Title: Homo sapiens B2R694 (Terpene cyclase/mutase family member)

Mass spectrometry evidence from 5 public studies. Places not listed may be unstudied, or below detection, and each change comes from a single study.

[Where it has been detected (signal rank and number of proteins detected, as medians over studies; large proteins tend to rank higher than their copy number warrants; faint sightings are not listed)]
- T2 cells; no. 860 of 4700 (1 study)
- coronary artery smooth muscle cells; no. 1300 of 3600 (2 studies, 1100 to 1500)
- liver microtissues; no. 900 of 1300 (1 study)

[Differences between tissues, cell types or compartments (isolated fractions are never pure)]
- laser-microdissected formalin-fixed paraffin-embedded lung sections from people with idiopathic pulmonary fibrosis | blood vessels vs alveoli | 6.1-fold higher (n=3)